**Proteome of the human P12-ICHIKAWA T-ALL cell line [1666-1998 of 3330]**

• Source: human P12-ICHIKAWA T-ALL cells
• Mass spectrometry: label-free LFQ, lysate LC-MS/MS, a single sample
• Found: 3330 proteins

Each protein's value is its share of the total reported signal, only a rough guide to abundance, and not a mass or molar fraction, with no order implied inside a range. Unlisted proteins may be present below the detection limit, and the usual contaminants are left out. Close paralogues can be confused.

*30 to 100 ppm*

| gene | name |
| --- | --- |
| AAGAB | Alpha- and gamma-adaptin-binding protein p34 |
| AAMP | Angio-associated migratory cell protein |
| AARSD1 | Alanyl-tRNA editing protein Aarsd1 |
| ABHD14B | Putative protein-lysine deacylase ABHD14B |
| ACAA1 | 3-ketoacyl-CoA thiolase, peroxisomal |
| ACACA/ACACB | Acetyl-CoA carboxylase 1 |
| ACO1/PDE2A | Cytoplasmic aconitate hydratase |
| ACOX1 | Peroxisomal acyl-coenzyme A oxidase 1 |
| ADAM10 | Disintegrin and metalloproteinase domain-containing protein 10 |
| ADD3 | Gamma-adducin |
| ADISSP | Adipose-secreted signaling protein |
| ADRM1 | Proteasomal ubiquitin receptor ADRM1 |
| AGK | Acylglycerol kinase, mitochondrial |
| AHCTF1 | Protein ELYS |
| AK4 | Adenylate kinase 4, mitochondrial |
| ALDH5A1 | Succinate-semialdehyde dehydrogenase, mitochondrial |
| ALDOC | Fructose-bisphosphate aldolase C |
| ANKHD1 | Ankyrin repeat and KH domain-containing protein 1 |
| ANXA4 | Annexin A4 |
| AP2A2 | AP-2 complex subunit alpha-2 |
| AP3M1/AP3M2 | AP-3 complex subunit mu-1 |
| AQR | RNA helicase aquarius |
| ARID2 | AT-rich interactive domain-containing protein 2 |
| ARIH1 | E3 ubiquitin-protein ligase ARIH1 |
| ARL1 | ADP-ribosylation factor-like protein 1 |
| ARL6IP4 | ADP-ribosylation factor-like protein 6-interacting protein 4 |
| ARL8A | ADP-ribosylation factor-like protein 8A |
| ARPC1A | Actin-related protein 2/3 complex subunit 1A |
| ARPP19 | cAMP-regulated phosphoprotein 19 |
| ATG3 | Ubiquitin-like-conjugating enzyme ATG3 |
| ATP6V1C1 | V-type proton ATPase subunit C 1 |
| ATP6V1E1/ATP6V1E2 | V-type proton ATPase subunit E 1 |
| ATP6V1G1 | V-type proton ATPase subunit G 1 |
| BAX | Apoptosis regulator BAX |
| BAZ1A | Bromodomain adjacent to zinc finger domain protein 1A |
| BCAT2 | Branched-chain-amino-acid aminotransferase, mitochondrial |
| BCKDHA | 2-oxoisovalerate dehydrogenase subunit alpha, mitochondrial |
| BLM | RecQ-like DNA helicase BLM |
| BRD2 | Bromodomain-containing protein 2 |
| BRD3/BRDT | Bromodomain-containing protein 3 |
| C11orf54 | Ester hydrolase C11orf54 |
| CCDC47 | PAT complex subunit CCDC47 |
| CD2BP2 | CD2 antigen cytoplasmic tail-binding protein 2 |
| CD3G | T-cell surface glycoprotein CD3 gamma chain |
| CD7 | T-cell antigen CD7 |
| CDC73 | Parafibromin |
| CDK5 | Cyclin-dependent kinase 5 |
| CDK5RAP3 | CDK5 regulatory subunit-associated protein 3 |
| CEBPZ | CCAAT/enhancer-binding protein zeta |
| CENPF | Centromere protein F |
| CHAF1A | Chromatin assembly factor 1 subunit A |
| CHAF1B | Chromatin assembly factor 1 subunit B |
| CHAMP1 | Chromosome alignment-maintaining phosphoprotein 1 |
| CHD3 | Chromodomain-helicase-DNA-binding protein 3 |
| CHLSN | Protein cholesin |
| CIAO1 | Probable cytosolic iron-sulfur protein assembly protein CIAO1 |
| CLASP1 | CLIP-associating protein 1 |
| CLPP | ATP-dependent Clp protease proteolytic subunit, mitochondrial |
| CMTR1 | Cap-specific mRNA (nucleoside-2'-O-)-methyltransferase 1 |
| CNOT9 | CCR4-NOT transcription complex subunit 9 |
| CNP | 2',3'-cyclic-nucleotide 3'-phosphodiesterase |
| CNPY3 | Protein canopy homolog 3 |
| COA7 | Cytochrome c oxidase assembly factor 7 |
| COLGALT1 | Procollagen galactosyltransferase 1 |
| COPS7B | COP9 signalosome complex subunit 7b |
| COPS8 | COP9 signalosome complex subunit 8 |
| COTL1 | Coactosin-like protein |
| CPNE3/CPNE8/CPNE5/… | Copine-3 |
| CRYZ | Quinone oxidoreductase |
| CTDSPL2 | CTD small phosphatase-like protein 2 |
| CTR9 | RNA polymerase-associated protein CTR9 homolog |
| CUL1 | Cullin-1 |
| DAD1 | Dolichyl-diphosphooligosaccharide--protein glycosyltransferase subunit DAD1 |
| DCAF13 | DDB1- and CUL4-associated factor 13 |
| DCP1A | mRNA-decapping enzyme 1A |
| DDRGK1 | DDRGK domain-containing protein 1 |
| DDX20 | Probable ATP-dependent RNA helicase DDX20 |
| DDX24 | ATP-dependent RNA helicase DDX24 |
| DDX27 | Probable ATP-dependent RNA helicase DDX27 |
| DDX49 | Probable ATP-dependent RNA helicase DDX49 |
| DDX52 | Probable ATP-dependent RNA helicase DDX52 |
| DDX54 | ATP-dependent RNA helicase DDX54 |
| DHX36 | ATP-dependent DNA/RNA helicase DHX36 |
| DNPEP | Aspartyl aminopeptidase |
| DPM1 | Dolichol-phosphate mannosyltransferase subunit 1 |
| DPY30 | Protein dpy-30 homolog |
| DR1 | Protein Dr1 |
| DUS3L | tRNA-dihydrouridine(47) synthase [NAD(P)(+)]-like |
| EED | Polycomb protein EED |
| EIF2B5 | Translation initiation factor eIF2B subunit epsilon |
| ENOPH1 | Enolase-phosphatase E1 |
| ESF1 | ESF1 homolog |
| EXOSC3 | Exosome complex component RRP40 |
| EXOSC5 | Exosome complex component RRP46 |
| EXOSC6 | Exosome complex component MTR3 |
| EZH2 | Histone-lysine N-methyltransferase EZH2 |
| FADS1 | Acyl-CoA (8-3)-desaturase |
| FAM136A | Protein FAM136A |
| FMNL1/FMNL2 | Formin-like protein 1 |
| FTO | Alpha-ketoglutarate-dependent dioxygenase FTO |
| GAPVD1 | GTPase-activating protein and VPS9 domain-containing protein 1 |
| GCLM | Glutamate--cysteine ligase regulatory subunit |
| GDI1 | Rab GDP dissociation inhibitor alpha |
| GFM1 | Elongation factor G, mitochondrial |
| GGCT | Gamma-glutamylcyclotransferase |
| GIT1 | ARF GTPase-activating protein GIT1 |
| GLIPR2 | Golgi-associated plant pathogenesis-related protein 1 |
| GLRX5 | Glutaredoxin-related protein 5, mitochondrial |
| GMPR2 | GMP reductase 2 |
| GNG2 | Guanine nucleotide-binding protein G(I)/G(S)/G(O) subunit gamma-2 |
| GNPNAT1 | Glucosamine 6-phosphate N-acetyltransferase |
| GRAP2 | GRB2-related adapter protein 2 |
| GRK2 | Beta-adrenergic receptor kinase 1 |
| GTF2B | Transcription initiation factor IIB |
| GTF3C4 | General transcription factor 3C polypeptide 4 |
| GTPBP1 | GTP-binding protein 1 |
| GUK1 | Guanylate kinase |
| HDDC2 | 5'-deoxynucleotidase HDDC2 |
| HLTF | Helicase-like transcription factor |
| HMOX2 | Heme oxygenase 2 |
| HSD17B12 | Very-long-chain 3-oxoacyl-CoA reductase |
| HSPA14 | Heat shock 70 kDa protein 14 |
| HYPK | Huntingtin-interacting protein K |
| IDE | Insulin-degrading enzyme |
| IDH3G | Isocitrate dehydrogenase [NAD] subunit gamma, mitochondrial |
| IGBP1 | Immunoglobulin-binding protein 1 |
| IKZF1 | DNA-binding protein Ikaros |
| INPP5D/CLNK | Phosphatidylinositol 3,4,5-trisphosphate 5-phosphatase 1 |
| ISG15 | Ubiquitin-like protein ISG15 |
| ISOC1 | Isochorismatase domain-containing protein 1 |
| IVD | Isovaleryl-CoA dehydrogenase, mitochondrial |
| KIF15 | Kinesin-like protein KIF15 |
| KLC1 | Kinesin light chain 1 |
| KPNA6 | Importin subunit alpha-7 |
| KYAT3 | Kynurenine--oxoglutarate transaminase 3 |
| LAMTOR1 | Ragulator complex protein LAMTOR1 |
| LAS1L | Ribosomal biogenesis protein LAS1L |
| LIN28B | Protein lin-28 homolog B |
| LIN7C/LIN7A/LIN7B | Protein lin-7 homolog C |
| LRRC40 | Leucine-rich repeat-containing protein 40 |
| LSM7 | U6 snRNA-associated Sm-like protein LSm7 |
| LSS | Lanosterol synthase |
| LYPLA1 | Acyl-protein thioesterase 1 |
| LYPLA2 | Acyl-protein thioesterase 2 |
| M6PR | Cation-dependent mannose-6-phosphate receptor |
| MCCC2 | Methylcrotonoyl-CoA carboxylase beta chain, mitochondrial |
| MEMO1 | Protein MEMO1 |
| MESD | LRP chaperone MESD |
| MGMT | Methylated-DNA--protein-cysteine methyltransferase |
| MMS19 | MMS19 nucleotide excision repair protein homolog |
| MORF4L1 | Mortality factor 4-like protein 1 |
| MOV10 | Helicase MOV-10 |
| MRE11 | Double-strand break repair protein MRE11 |
| MRPL1 | Large ribosomal subunit protein uL1m |
| MRPS27 | Small ribosomal subunit protein mS27 |
| MRPS7 | Small ribosomal subunit protein uS7m |
| MYCBP | c-Myc-binding protein |
| NANS | N-acetylneuraminate-9-phosphate synthase |
| NDRG1 | Protein NDRG1 |
| NDUFA10 | NADH dehydrogenase [ubiquinone] 1 alpha subcomplex subunit 10, mitochondrial |
| NDUFA13 | NADH dehydrogenase [ubiquinone] 1 alpha subcomplex subunit 13 |
| NDUFA3 | NADH dehydrogenase [ubiquinone] 1 alpha subcomplex subunit 3 |
| NDUFA6 | NADH dehydrogenase [ubiquinone] 1 alpha subcomplex subunit 6 |
| NDUFA9 | NADH dehydrogenase [ubiquinone] 1 alpha subcomplex subunit 9, mitochondrial |
| NDUFB4 | NADH dehydrogenase [ubiquinone] 1 beta subcomplex subunit 4 |
| NDUFS6 | NADH dehydrogenase [ubiquinone] iron-sulfur protein 6, mitochondrial |
| NELFA | Negative elongation factor A |
| NIFK | MKI67 FHA domain-interacting nucleolar phosphoprotein |
| NIT2 | Omega-amidase NIT2 |
| NOL9 | Polynucleotide 5'-hydroxyl-kinase NOL9 |
| NPLOC4 | Nuclear protein localization protein 4 homolog |
| NRAS | GTPase NRas |
| NTPCR | Cancer-related nucleoside-triphosphatase |
| NUDT3 | Diphosphoinositol polyphosphate phosphohydrolase 1 |
| NUP188 | Nucleoporin NUP188 |
| NUP35 | Nucleoporin NUP35 |
| OCIAD2 | OCIA domain-containing protein 2 |
| OSTF1 | Osteoclast-stimulating factor 1 |
| PAIP2 | Polyadenylate-binding protein-interacting protein 2 |
| PARN | Poly(A)-specific ribonuclease PARN |
| PFDN4 | Prefoldin subunit 4 |
| PGP | Glycerol-3-phosphate phosphatase |
| PHIP | PH-interacting protein |
| PIH1D1 | PIH1 domain-containing protein 1 |
| PLAA | Phospholipase A-2-activating protein |
| POLDIP2 | Polymerase delta-interacting protein 2 |
| POLR1C | DNA-directed RNA polymerases I and III subunit RPAC1 |
| POLR2C | DNA-directed RNA polymerase II subunit RPB3 |
| POLR2E | DNA-directed RNA polymerases I, II, and III subunit RPABC1 |
| POLR2G | DNA-directed RNA polymerase II subunit RPB7 |
| PPIE | Peptidyl-prolyl cis-trans isomerase E |
| PPIG | Peptidyl-prolyl cis-trans isomerase G |
| PPM1B | Protein phosphatase 1B |
| PPME1 | Protein phosphatase methylesterase 1 |
| PPP3CA | Protein phosphatase 3 catalytic subunit alpha |
| PPP4R3A | Serine/threonine-protein phosphatase 4 regulatory subunit 3A |
| PQBP1 | Polyglutamine-binding protein 1 |
| PRIM1 | DNA primase small subunit |
| PRKRA | Interferon-inducible double-stranded RNA-dependent protein kinase activator A |
| PRPF38A | Pre-mRNA-splicing factor 38A |
| PSMD5 | 26S proteasome non-ATPase regulatory subunit 5 |
| PSMF1 | Proteasome inhibitor PI31 subunit |
| PSMG2 | Proteasome assembly chaperone 2 |
| PTBP3 | Polypyrimidine tract-binding protein 3 |
| PTK7 | Inactive tyrosine-protein kinase 7 |
| PTPA | Serine/threonine-protein phosphatase 2A activator |
| PTPRCAP | Protein tyrosine phosphatase receptor type C-associated protein |
| PUM1 | Pumilio homolog 1 |
| PURA | Transcriptional activator protein Pur-alpha |
| PWP1 | Periodic tryptophan protein 1 homolog |
| QRICH1 | Transcriptional regulator QRICH1 |
| RAB10 | Ras-related protein Rab-10 |
| RALA | Ras-related protein Ral-A |
| RASAL3/DAB2IP/RASAL2 | RAS protein activator like-3 |
| RBM22 | Pre-mRNA-splicing factor RBM22 |
| RBM28 | RNA-binding protein 28 |
| RBX1 | E3 ubiquitin-protein ligase RBX1 |
| RCN1 | Reticulocalbin-1 |
| RCOR1 | REST corepressor 1 |
| RNF114 | E3 ubiquitin-protein ligase RNF114 |
| ROMO1 | Reactive oxygen species modulator 1 |
| RPL7L1 | Ribosomal protein uL30-like |
| RRP1 | Ribosomal RNA processing protein 1 homolog A |
| RRP9 | U3 small nucleolar RNA-interacting protein 2 |
| RSF1 | Remodeling and spacing factor 1 |
| RUFY1/RUFY2 | RUN and FYVE domain-containing protein 1 |
| SAP18 | Histone deacetylase complex subunit SAP18 |
| SCAMP1 | Secretory carrier-associated membrane protein 1 |
| SCFD1 | Sec1 family domain-containing protein 1 |
| SDF2L1 | Stromal cell-derived factor 2-like protein 1 |
| SIT1 | Signaling threshold-regulating transmembrane adapter 1 |
| SKIC3 | Superkiller complex protein 3 |
| SLC1A5 | Neutral amino acid transporter B(0) |
| SLC4A1AP | Kanadaptin |
| SLK | STE20-like serine/threonine-protein kinase |
| SLTM | SAFB-like transcription modulator |
| SNX6/SNX32 | Sorting nexin-6 |
| SP1 | Transcription factor Sp1 |
| SPCS2 | Signal peptidase complex subunit 2 |
| SREK1 | Splicing regulatory glutamine/lysine-rich protein 1 |
| SSR1 | Translocon-associated protein subunit alpha |
| STRBP | Spermatid perinuclear RNA-binding protein |
| SUCLG1 | Succinate--CoA ligase [ADP/GDP-forming] subunit alpha, mitochondrial |
| SUGP2 | SURP and G-patch domain-containing protein 2 |
| SYPL1 | Synaptophysin-like protein 1 |
| TIA1 | Cytotoxic granule associated RNA binding protein TIA1 |
| TIMM9 | Mitochondrial import inner membrane translocase subunit Tim9 |
| TLE3/TLE2 | Transducin-like enhancer protein 3 |
| TM9SF2 | Transmembrane 9 superfamily member 2 |
| TM9SF3 | Transmembrane 9 superfamily member 3 |
| TM9SF4 | Transmembrane 9 superfamily member 4 |
| TMA16 | Translation machinery-associated protein 16 |
| TMED2 | Transmembrane emp24 domain-containing protein 2 |
| TMED4 | Transmembrane emp24 domain-containing protein 4 |
| TMEM263 | Transmembrane protein 263 |
| TOMM34 | Mitochondrial import receptor subunit TOM34 |
| TP53BP1 | TP53-binding protein 1 |
| TP53RK | EKC/KEOPS complex subunit TP53RK |
| TRA2A | Transformer-2 protein homolog alpha |
| TRBC2/TRBC1 | T cell receptor beta constant 2 |
| TRIM24 | Transcription intermediary factor 1-alpha |
| TRIP12 | E3 ubiquitin-protein ligase TRIP12 |
| TRIP13 | Pachytene checkpoint protein 2 homolog |
| TRIR | Telomerase RNA component interacting RNase |
| TRRAP | Transformation/transcription domain-associated protein |
| TSFM | Elongation factor Ts, mitochondrial |
| UBE2S | Ubiquitin-conjugating enzyme E2 S |
| UBE3A | Ubiquitin-protein ligase E3A |
| UBLCP1 | Ubiquitin-like domain-containing CTD phosphatase 1 |
| UBR5 | E3 ubiquitin-protein ligase UBR5 |
| UBXN1 | UBX domain-containing protein 1 |
| UCK2 | Uridine-cytidine kinase 2 |
| UFD1 | Ubiquitin recognition factor in ER-associated degradation protein 1 |
| UROD | Uroporphyrinogen decarboxylase |
| USP15 | Ubiquitin carboxyl-terminal hydrolase 15 |
| USP47 | Ubiquitin carboxyl-terminal hydrolase 47 |
| UTP18 | U3 small nucleolar RNA-associated protein 18 homolog |
| VPS26A | Vacuolar protein sorting-associated protein 26A |
| VPS26B | Vacuolar protein sorting-associated protein 26B |
| VPS4A | Vacuolar protein sorting-associated protein 4A |
| WAS | Actin nucleation-promoting factor WAS |
| WDR18 | WD repeat-containing protein 18 |
| WDR74 | WD repeat-containing protein 74 |
| WDR75 | WD repeat-containing protein 75 |
| WTAP | Pre-mRNA-splicing regulator WTAP |
| XAB2 | Pre-mRNA-splicing factor SYF1 |
| YKT6 | Synaptobrevin homolog YKT6 |
| ZMPSTE24 | CAAX prenyl protease 1 homolog |
| ZNF428 | Zinc finger protein 428 |
| ZNRD2 | Protein ZNRD2 |
| ZPR1 | Zinc finger protein ZPR1 |
| ZW10 | Centromere/kinetochore protein zw10 homolog |

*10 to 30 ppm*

| symbol | description |
| --- | --- |
| CDKN2AIP | CDKN2A-interacting protein |
| DAXX | Death domain-associated protein 6 |
| DDX41 | Probable ATP-dependent RNA helicase DDX41 |
| DNMT3A | DNA (cytosine-5)-methyltransferase 3A |
| ERGIC1 | Endoplasmic reticulum-Golgi intermediate compartment protein 1 |
| EXOSC2 | Exosome complex component RRP4 |
| EXOSC4 | Exosome complex component RRP41 |
| FAH | Fumarylacetoacetase |
| FLYWCH2/FLYWCH1 | FLYWCH family member 2 |
| GIGYF2 | GRB10-interacting GYF protein 2 |
| IGLL1 | Immunoglobulin lambda-like polypeptide 1 |
| ISOC2 | Isochorismatase domain-containing protein 2 |
| LIMK2 | LIM domain kinase 2 |
| LRRC58 | Leucine-rich repeat-containing protein 58 |
| LSM12 | Protein LSM12 |
| MPP1 | 55 kDa erythrocyte membrane protein |
| NAPG | Gamma-soluble NSF attachment protein |
| OSBPL11 | Oxysterol-binding protein-related protein 11 |
| P4HA1 | Prolyl 4-hydroxylase subunit alpha-1 |
| PAAF1 | Proteasomal ATPase-associated factor 1 |
| POFUT1 | GDP-fucose protein O-fucosyltransferase 1 |
| POLR1D | DNA-directed RNA polymerases I and III subunit RPAC2 |
| PRIM2 | DNA primase large subunit |
| PSMB10 | Proteasome subunit beta type-10 |
| PTPN2 | Tyrosine-protein phosphatase non-receptor type 2 |
| PTRH2 | Peptidyl-tRNA hydrolase 2, mitochondrial |
| PUM3 | Pumilio homolog 3 |
| RBBP5 | Retinoblastoma-binding protein 5 |
| RBM27 | RNA-binding protein 27 |
| RDH11 | Retinol dehydrogenase 11 |
| RNF2 | E3 ubiquitin-protein ligase RING2 |
| RPF2 | Ribosome production factor 2 homolog |
| SEC16A | Protein transport protein Sec16A |
| SLC29A1 | Equilibrative nucleoside transporter 1 |
| STAMBP | STAM-binding protein |
| UBQLN2 | Ubiquilin-2 |
| UTP14A/UTP14C | U3 small nucleolar RNA-associated protein 14 homolog A |
| WDR4 | tRNA (guanine-N(7)-)-methyltransferase non-catalytic subunit WDR4 |
| WDR48 | WD repeat-containing protein 48 |
| YTHDC1 | YTH domain-containing protein 1 |
| ZCCHC3 | Zinc finger CCHC domain-containing protein 3 |